# Danio rerio DNA photolyase (zgc:66475)

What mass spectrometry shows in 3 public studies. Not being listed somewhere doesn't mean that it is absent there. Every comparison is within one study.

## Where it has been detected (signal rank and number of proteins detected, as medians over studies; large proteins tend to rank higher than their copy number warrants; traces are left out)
* larval trunk; #2400 of 6800 (1 study)
* embryo; #3900 of 7700 (1 study)
* atrium; #3200 of 5300 (1 study)